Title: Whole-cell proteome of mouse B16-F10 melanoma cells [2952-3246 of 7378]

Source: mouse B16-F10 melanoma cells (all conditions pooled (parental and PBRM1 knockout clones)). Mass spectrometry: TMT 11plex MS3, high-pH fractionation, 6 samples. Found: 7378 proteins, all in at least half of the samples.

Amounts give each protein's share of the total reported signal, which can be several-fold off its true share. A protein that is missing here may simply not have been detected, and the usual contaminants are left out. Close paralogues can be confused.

Pumilio homolog 2 (Pum2): 86 ppm; Protein fantom (Rpgrip1l): 86 ppm; Mitochondrial import inner membrane translocase subunit Tim10 (Timm10): 86 ppm; Telomerase RNA component interacting RNase (Trir): 86 ppm; Isochorismatase domain-containing protein 1 (Isoc1): 86 ppm; Maspardin (Spg21): 86 ppm; Ran-binding protein 9 (Ranbp9): 86 ppm; N-alpha-acetyltransferase 16, NatA auxiliary subunit (Naa16): 86 ppm; Programmed cell death protein 6 (Pdcd6): 85 ppm; Centrosomal protein of 97 kDa (Cep97): 85 ppm; tRNA wybutosine-synthesizing protein 5 (Tyw5): 85 ppm; Phosphoribosyl pyrophosphate synthase-associated protein 2 (Prpsap2): 85 ppm; Dehydrogenase/reductase SDR family member 1 (Dhrs1): 85 ppm; PDZ domain-containing protein 8 (Pdzd8): 85 ppm; Ubiquilin-4 (Ubqln4): 85 ppm; Ras-related protein Rab-31 (Rab31): 85 ppm; Oligosaccharyltransferase complex subunit OSTC (Ostc): 85 ppm; M-phase phosphoprotein 8 (Mphosph8): 85 ppm; Splicing regulator SDE2 (Sde2): 85 ppm; CCR4-NOT transcription complex subunit 2 (Cnot2): 85 ppm; C-terminal-binding protein 1 (Ctbp1): 85 ppm; Uracil phosphoribosyltransferase homolog (Uprt): 85 ppm; Glutathione S-transferase Mu 5 (Gstm5): 85 ppm; Fibronectin type III domain-containing protein 3B (Fndc3b): 85 ppm; UPF0729 protein C18orf32 homolog (Q91WE4): 85 ppm; Guanine nucleotide-exchange factor SEC12 (Preb): 85 ppm; Plexin-B1 (Plxnb1): 85 ppm; Histone acetyltransferase KAT7 (Kat7): 85 ppm.
Large ribosomal subunit protein uL29 (Rpl35): 85 ppm; Protein HIRA (Hira): 85 ppm; Palmitoyl-protein thioesterase 1 (Ppt1): 85 ppm; Terminal uridylyltransferase 7 (Tut7): 85 ppm; Protein BRICK1 (Brk1): 84 ppm; NAD kinase 2, mitochondrial (Nadk2): 84 ppm; Sodium-coupled neutral amino acid symporter 2 (Slc38a2): 84 ppm; Mapk-regulated corepressor-interacting protein 1 (Mcrip1): 84 ppm; Heat shock-related 70 kDa protein 2 (Hspa2): 84 ppm; Spliceosome-associated protein CWC27 homolog (Cwc27): 84 ppm; Prolyl 4-hydroxylase subunit alpha-2 (P4ha2): 84 ppm; Dehydrogenase/reductase SDR family member 7 (Dhrs7): 84 ppm; Nuclear receptor coactivator 2 (Ncoa2): 84 ppm; IQ motif and SEC7 domain-containing protein 1 (Iqsec1): 84 ppm; ATP synthase F(1) complex subunit epsilon, mitochondrial (Atp5f1e): 84 ppm; Dynactin subunit 4 (Dctn4): 84 ppm; Phosphatidylinositol 5-phosphate 4-kinase type-2 gamma (Pip4k2c): 84 ppm; DNA-directed RNA polymerase, mitochondrial (Polrmt): 84 ppm; Histidine--tRNA ligase, mitochondrial (Hars2): 84 ppm; TGF-beta-activated kinase 1 and MAP3K7-binding protein 1 (Tab1): 84 ppm; Triacylglycerol hydrolase DDHD2 (Ddhd2): 84 ppm; 5'-nucleotidase domain-containing protein 3 (Nt5dc3): 84 ppm; Vacuolar protein sorting-associated protein 41 homolog (Vps41): 84 ppm; Aldehyde dehydrogenase family 3 member A2 (Aldh3a2): 84 ppm; Damage-control phosphatase ARMT1 (Armt1): 84 ppm; Pre-mRNA-splicing factor ISY1 homolog (Isy1): 84 ppm; Poly(rC)-binding protein 4 (Pcbp4): 84 ppm; Serine hydrolase RBBP9 (Rbbp9): 84 ppm.
Protein YIPF3 (Yipf3): 83 ppm; Rootletin (Crocc): 83 ppm; Vacuolar protein sorting-associated protein 16 homolog (Vps16): 83 ppm; Neurocalcin-delta (Ncald): 83 ppm; Protein FAM118B (Fam118b): 83 ppm; Testis-expressed protein 264 homolog (Tex264): 83 ppm; Proline-rich protein 11 (Prr11): 83 ppm; Serine/threonine-protein kinase Nek7 (Nek7): 83 ppm; Protein wntless homolog (Wls): 83 ppm; 3-phosphoinositide-dependent protein kinase 1 (Pdpk1): 83 ppm; Rap guanine nucleotide exchange factor 4 (Rapgef4): 83 ppm; AF4/FMR2 family member 4 (Aff4): 83 ppm; Nuclear inhibitor of protein phosphatase 1 (Ppp1r8): 83 ppm; Codanin-1 (Cdan1): 83 ppm; Lysophosphatidylserine lipase ABHD12 (Abhd12): 83 ppm; DCC-interacting protein 13-beta (Appl2): 83 ppm; 28S rRNA (uridine-N(3))-methyltransferase (Spout1): 83 ppm; Alpha-endosulfine (Ensa): 82 ppm; Zinc finger C3HC-type protein 1 (Zc3hc1): 82 ppm; Glutamate-rich WD repeat-containing protein 1 (Grwd1): 82 ppm; DET1- and DDB1-associated protein 1 (Dda1): 82 ppm; Glucosamine 6-phosphate N-acetyltransferase (Gnpnat1): 82 ppm; 5'(3')-deoxyribonucleotidase, cytosolic type (Nt5c): 82 ppm; CDGSH iron-sulfur domain-containing protein 1 (Cisd1): 82 ppm; Serine/threonine-protein kinase Nek6 (Nek6): 82 ppm; ADP-ribosylation factor-like protein 8B (Arl8b): 82 ppm; Large ribosomal subunit protein uL29m (Mrpl47): 82 ppm; Leucine-rich repeat flightless-interacting protein 2 (Lrrfip2): 82 ppm.
Serine/threonine-protein kinase VRK2 (Vrk2): 82 ppm; Coiled-coil domain-containing protein 6 (Ccdc6): 82 ppm; Vacuolar protein-sorting-associated protein 25 (Vps25): 82 ppm; Phenylalanine--tRNA ligase, mitochondrial (Fars2): 82 ppm; Protein NDRG3 (Ndrg3): 82 ppm; Golgi SNAP receptor complex member 1 (Gosr1): 82 ppm; Splicing factor 3B subunit 5 (Sf3b5): 82 ppm; Phosphatidate cytidylyltransferase, mitochondrial (Tamm41): 82 ppm; Putative hydrolase DDAH2 (Ddah2): 81 ppm; Nuclear transcription factor Y subunit gamma (Nfyc): 81 ppm; WW domain-binding protein 4 (Wbp4): 81 ppm; Sister chromatid cohesion protein DCC1 (DSCC1): 81 ppm; Capping protein-inhibiting regulator of actin dynamics (Cracd): 81 ppm; Cerebellar degeneration-related protein 2-like (Cdr2l): 81 ppm; GPI inositol-deacylase (Pgap1): 81 ppm; Small ribosomal subunit protein bS1m (Mrps28): 81 ppm; Protein phosphatase 1F (Ppm1f): 81 ppm; G-rich sequence factor 1 (Grsf1): 81 ppm; GTPase NRas (Nras): 81 ppm; Formin-binding protein 1-like (Fnbp1l): 81 ppm; Mitofusin-1 (Mfn1): 81 ppm; Ferritin light chain 1 (Ftl1): 81 ppm; Survival motor neuron protein (Smn1): 81 ppm; Protein NEDD1 (Nedd1): 81 ppm; Vacuolar ATPase assembly integral membrane protein Vma21 (Vma21): 81 ppm; Cytochrome c oxidase subunit 5A, mitochondrial (Cox5a): 81 ppm; CXXC motif containing zinc binding protein (Czib): 81 ppm; Triokinase/FMN cyclase (Tkfc): 81 ppm.
NADH dehydrogenase [ubiquinone] iron-sulfur protein 6, mitochondrial (Ndufs6): 81 ppm; Alpha-methylacyl-CoA racemase (Amacr): 81 ppm; Nuclear factor NF-kappa-B p105 subunit (Nfkb1): 80 ppm; Mitochondrial calcium uniporter regulator 1 (Mcur1): 80 ppm; Ras-related protein Rab-8A (Rab8a): 80 ppm; SPARC (Sparc): 80 ppm; DCN1-like protein 1 (Dcun1d1): 80 ppm; RISC-loading complex subunit TARBP2 (Tarbp2): 80 ppm; Charged multivesicular body protein 2b (Chmp2b): 80 ppm; Ribose-phosphate pyrophosphokinase 2 (Prps2): 80 ppm; Antiviral innate immune response receptor RIG-I (Rigi): 80 ppm; Histone-lysine N-methyltransferase 2D (Kmt2d): 80 ppm; Integrator complex subunit 10 (Ints10): 80 ppm; D-glucuronyl C5-epimerase (Glce): 80 ppm; Adenosine 5'-monophosphoramidase HINT2 (Hint2): 80 ppm; Exosome complex component RRP4 (Exosc2): 80 ppm; NADH dehydrogenase [ubiquinone] 1 alpha subcomplex subunit 8 (Ndufa8): 80 ppm; Mitochondrial inner membrane protein OXA1L (Oxa1l): 80 ppm; Keratinocyte-associated transmembrane protein 2 (Kct2): 80 ppm; Protein GOLM2 (Golm2): 80 ppm; Charged multivesicular body protein 1a (Chmp1a): 80 ppm; Histone-lysine N-methyltransferase SETD7 (Setd7): 80 ppm; Protein deacetylase HDAC6 (Hdac6): 80 ppm; Oxysterol-binding protein-related protein 9 (Osbpl9): 80 ppm; Translation initiation factor eIF2B subunit delta (Eif2b4): 80 ppm; Probable phospholipid-transporting ATPase IIA (Atp9a): 80 ppm; Heat shock factor-binding protein 1 (Hsbp1): 80 ppm; Cytochrome P450 2J6 (Cyp2j6): 80 ppm.
Oxidoreductase NAD-binding domain-containing protein 1 (Oxnad1): 80 ppm; E3 ubiquitin-protein ligase ZFP91 (Zfp91): 79 ppm; Dynein light chain 2, cytoplasmic (Dynll2): 79 ppm; CCR4-NOT transcription complex subunit 11 (Cnot11): 79 ppm; Coiled-coil domain-containing protein 50 (Ccdc50): 79 ppm; Cathepsin Z (Ctsz): 79 ppm; Oxidation resistance protein 1 (Oxr1): 79 ppm; Retinoblastoma-like protein 1 (Rbl1): 79 ppm; Dual serine/threonine and tyrosine protein kinase (Dstyk): 79 ppm; Leucine-rich repeat protein SHOC-2 (Shoc2): 79 ppm; Caveolae-associated protein 1 (Cavin1): 79 ppm; Formin-like protein 3 (Fmnl3): 79 ppm; Ribosome biogenesis protein NSA2 homolog (Nsa2): 79 ppm; CDGSH iron-sulfur domain-containing protein 2 (Cisd2): 79 ppm; Small ubiquitin-related modifier 3 (Sumo3): 79 ppm; Ceramide synthase 5 (Cers5): 79 ppm; NF-kappa-B essential modulator (Ikbkg): 79 ppm; Elongin-C (Eloc): 79 ppm; CGG triplet repeat-binding protein 1 (Cggbp1): 79 ppm; Protein ECT2 (Ect2): 79 ppm; Heparan-alpha-glucosaminide N-acetyltransferase (Hgsnat): 79 ppm; Copper chaperone for superoxide dismutase (Ccs): 79 ppm; Mitochondrial tRNA-specific 2-thiouridylase 1 (Trmu): 79 ppm; CDK-activating kinase assembly factor MAT1 (Mnat1): 79 ppm; Mitochondrial inner membrane m-AAA protease component paraplegin (Spg7): 79 ppm; Protein Dr1 (Dr1): 79 ppm; Dolichol-phosphate mannosyltransferase subunit 1 (Dpm1): 79 ppm; Signal-induced proliferation-associated 1-like protein 1 (Sipa1l1): 79 ppm.
Clathrin light chain B (Cltb): 79 ppm; Armadillo-like helical domain-containing protein 3 (Armh3): 79 ppm; Procollagen-lysine,2-oxoglutarate 5-dioxygenase 1 (Plod1): 79 ppm; Large neutral amino acids transporter small subunit 1 (Slc7a5): 79 ppm; STAM-binding protein (Stambp): 79 ppm; Chondroitin sulfate synthase 3 (Chsy3): 79 ppm; DnaJ homolog subfamily B member 6 (Dnajb6): 79 ppm; Serine/threonine-protein phosphatase 2A 56 kDa regulatory subunit alpha isoform (Ppp2r5a): 79 ppm; Zinc finger protein 516 (Znf516): 78 ppm; Dual specificity mitogen-activated protein kinase kinase 7 (Map2k7): 78 ppm; Monocarboxylate transporter 1 (Slc16a1): 78 ppm; Death-associated protein 1 (Dap): 78 ppm; Mitochondrial outer membrane protein SLC25A46 (Slc25a46): 78 ppm; Sacsin (Sacs): 78 ppm; F-box/WD repeat-containing protein 8 (Fbxw8): 78 ppm; Vacuolar protein sorting-associated protein 37A (Vps37a): 78 ppm; Polypyrimidine tract-binding protein 2 (Ptbp2): 78 ppm; Transformer-2 protein homolog beta (Tra2b): 78 ppm; RNA-binding motif, single-stranded-interacting protein 1 (Rbms1): 78 ppm; Core-binding factor subunit beta (Cbfb): 78 ppm; Adenosine 3'-phospho 5'-phosphosulfate transporter 1 (Slc35b2): 78 ppm; OCIA domain-containing protein 1 (Ociad1): 78 ppm; DNA-directed RNA polymerase I subunit RPA34 (Polr1g): 78 ppm; Transmembrane protein 209 (Tmem209): 78 ppm; Mitochondrial Rho GTPase 1 (Rhot1): 78 ppm; WD repeat-containing protein 18 (Wdr18): 78 ppm; Glutathione S-transferase LANCL1 (Lancl1): 78 ppm; Prolyl 3-hydroxylase 1 (P3h1): 78 ppm.
ATP-binding cassette sub-family C member 4 (Abcc4): 78 ppm; G/T mismatch-specific thymine DNA glycosylase (Tdg): 78 ppm; SR-related and CTD-associated factor 8 (Scaf8): 78 ppm; Mannose-6-phosphate isomerase (Mpi): 78 ppm; Malonyl-CoA-acyl carrier protein transacylase, mitochondrial (Mcat): 78 ppm; Enolase-phosphatase E1 (Enoph1): 78 ppm; Sortilin (Sort1): 78 ppm; Eukaryotic elongation factor 2 kinase (Eef2k): 78 ppm; Prostaglandin reductase-3 (Ptgr3): 78 ppm; Protein WWC2 (Wwc2): 78 ppm; Lethal(2) giant larvae protein homolog 1 (Llgl1): 78 ppm; Inactive rhomboid protein 1 (Rhbdf1): 78 ppm; tRNA-splicing endonuclease subunit Sen34 (Tsen34): 78 ppm; Ras-related protein Rab-2A (Rab2a): 77 ppm; Calcium uniporter protein, mitochondrial (Mcu): 77 ppm; Anoctamin-6 (Ano6): 77 ppm; Metallothionein-1 (Mt1): 77 ppm; Tumor necrosis factor alpha-induced protein 8 (Tnfaip8): 77 ppm; Alsin (Als2): 77 ppm; Abnormal spindle-like microcephaly-associated protein homolog (Aspm): 77 ppm; Protein MIX23 (Mix23): 77 ppm; Centrosomal protein POC5 (Poc5): 77 ppm; WD repeat-containing protein 91 (Wdr91): 77 ppm; Vacuolar fusion protein CCZ1 homolog (Ccz1): 77 ppm; Serum response factor-binding protein 1 (Srfbp1): 77 ppm; Pre-mRNA-splicing factor 38A (Prpf38a): 77 ppm; TBC1 domain family member 8B (Tbc1d8b): 77 ppm; Peptidyl-prolyl cis-trans isomerase F, mitochondrial (Ppif): 77 ppm.
Prenylcysteine oxidase 1 (Pcyox1): 77 ppm; Microtubule-associated protein RP/EB family member 3 (Mapre3): 77 ppm; Emerin (Emd): 77 ppm; Anthrax toxin receptor 2 (Antxr2): 77 ppm; SR-related and CTD-associated factor 4 (Scaf4): 77 ppm; Dihydropyrimidinase-related protein 3 (Dpysl3): 77 ppm; Serine/threonine-protein kinase RIO3 (Riok3): 77 ppm; Ras-related protein R-Ras2 (Rras2): 77 ppm; Ubiquitin-conjugating enzyme E2 J1 (Ube2j1): 76 ppm; SAP30-binding protein (Sap30bp): 76 ppm; [Pyruvate dehydrogenase (acetyl-transferring)] kinase isozyme 3, mitochondrial (Pdk3): 76 ppm; Ribosome production factor 1 (Rpf1): 76 ppm; Small ribosomal subunit protein uS3m (Mrps24): 76 ppm; Retinol dehydrogenase 14 (Rdh14): 76 ppm; Lysine-specific demethylase PHF2 (Phf2): 76 ppm; Type II inositol 1,4,5-trisphosphate 5-phosphatase (Inpp5b): 76 ppm; Mitotic checkpoint serine/threonine-protein kinase BUB1 (Bub1): 76 ppm; Transmembrane emp24 domain-containing protein 4 (Tmed4): 76 ppm; Molybdenum cofactor biosynthesis protein 1 (Mocs1): 76 ppm; D-aminoacyl-tRNA deacylase 1 (Dtd1): 76 ppm; Homeobox protein cut-like 1 (Cux1): 76 ppm; Ras-related protein Rab-1B (Rab1b): 76 ppm; Protein kinase C iota type (Prkci): 76 ppm; Large ribosomal subunit protein mL55 (Mrpl55): 76 ppm; Transportin-2 (Tnpo2): 76 ppm; Origin recognition complex subunit 2 (Orc2): 76 ppm; Chromodomain-helicase-DNA-binding protein 1-like (Chd1l): 76 ppm; F-box only protein 22 (Fbxo22): 76 ppm.
Ribulose-phosphate 3-epimerase (Rpe): 76 ppm; Caveolae-associated protein 2 (Cavin2): 76 ppm; 2,4-dienoyl-CoA reductase [(3E)-enoyl-CoA-producing], mitochondrial (Decr1): 76 ppm; Syntaxin-5 (Stx5): 76 ppm; Arf-GAP with SH3 domain, ANK repeat and PH domain-containing protein 1 (Asap1): 76 ppm; TELO2-interacting protein 1 homolog (Tti1): 76 ppm; DNA methyltransferase 1-associated protein 1 (Dmap1): 76 ppm; Interferon regulatory factor 3 (Irf3): 76 ppm; Inner nuclear membrane protein Man1 (Lemd3): 76 ppm; Mediator of RNA polymerase II transcription subunit 6 (Med6): 76 ppm; Small ribosomal subunit protein uS11m (Mrps11): 76 ppm; Structural maintenance of chromosomes protein 6 (Smc6): 76 ppm; Conserved oligomeric Golgi complex subunit 2 (Cog2): 75 ppm; Alpha-catulin (Ctnnal1): 75 ppm; RUN and FYVE domain-containing protein 2 (Rufy2): 75 ppm; Vacuolar ATPase assembly protein VMA12 (Vma12): 75 ppm; Bifunctional arginine demethylase and lysyl-hydroxylase JMJD6 (Jmjd6): 75 ppm; Gamma-aminobutyric acid receptor-associated protein-like 2 (Gabarapl2): 75 ppm; Leucine-rich repeat and WD repeat-containing protein 1 (LRWD1): 75 ppm; BCAS3 microtubule associated cell migration factor (Bcas3): 75 ppm; Programmed cell death protein 2 (Pdcd2): 75 ppm; Phosphatidylcholine transfer protein (Pctp): 75 ppm; Integrator complex subunit 9 (Ints9): 75 ppm; Galactose mutarotase (Galm): 75 ppm; Zinc finger MYM-type protein 2 (Zmym2): 75 ppm; Geranylgeranyl transferase type-1 subunit beta (Pggt1b): 75 ppm; Xaa-Pro aminopeptidase 3 (Xpnpep3): 75 ppm; UBX domain-containing protein 4 (Ubxn4): 75 ppm.
Carbonyl reductase [NADPH] 1 (Cbr1): 75 ppm; Polyglutamine-binding protein 1 (Pqbp1): 75 ppm; Mitochondrial import receptor subunit TOM5 homolog (Tomm5): 75 ppm; Autophagy protein 5 (Atg5): 75 ppm; ATP synthase F(1) complex subunit delta, mitochondrial (Atp5f1d): 75 ppm; Peptidyl-prolyl cis-trans isomerase FKBP10 (Fkbp10): 75 ppm; Protein max (Max): 75 ppm; Legumain (Lgmn): 75 ppm; LanC-like protein 2 (Lancl2): 75 ppm; mRNA-capping enzyme (Rngtt): 75 ppm; Actin-related protein 8 (Actr8): 75 ppm; Large ribosomal subunit protein uL24m (Mrpl24): 74 ppm; Small ribosomal subunit protein uS10m (Mrps10): 74 ppm; Flotillin-1 (Flot1): 74 ppm; Sigma non-opioid intracellular receptor 1 (Sigmar1): 74 ppm.